Protein FAM25G (FAM25G) in Homo sapiens [B3EWG6]

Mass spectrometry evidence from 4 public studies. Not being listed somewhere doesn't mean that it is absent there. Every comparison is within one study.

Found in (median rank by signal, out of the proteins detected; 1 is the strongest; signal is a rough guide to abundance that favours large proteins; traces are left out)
* uterine fluid	rank 370 of 2400 (1 study)
* MCF7 and T47D cells	rank 4800 of 7400 (1 study)

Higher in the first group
* 7 days after wounding vs 1 day after wounding, in full-thickness skin biopsies from leg wounds of healthy older adults: 1.7× (n=14)

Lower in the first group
* day 3 vs day 0 of neuronal induction, 2D culture, in human ReNcell neural stem cells differentiated into neurons: 1.5× (n=2)
* day 8 vs day 0 of neuronal induction, 2D culture, in human ReNcell neural stem cells differentiated into neurons: 1.6× (n=2)
* day 18 vs day 0 of neuronal induction, 2D culture, in human ReNcell neural stem cells differentiated into neurons: 1.3× (n=2)
* day 3 vs day 0 of neuronal induction, 3D culture, in human ReNcell neural stem cells differentiated into neurons: 1.3× (n=2)
* day 8 vs day 0 of neuronal induction, 3D culture, in human ReNcell neural stem cells differentiated into neurons: 1.3× (n=2)